# PE 20:3_20:3

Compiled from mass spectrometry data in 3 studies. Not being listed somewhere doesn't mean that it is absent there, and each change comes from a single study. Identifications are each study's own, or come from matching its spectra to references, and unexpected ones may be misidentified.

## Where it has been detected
* skeletal muscle (Danio rerio); 1 study
* liver (Mus musculus); 1 study

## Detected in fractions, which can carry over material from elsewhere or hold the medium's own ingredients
* skeletal muscle, mitochondria (Mus musculus); 1 study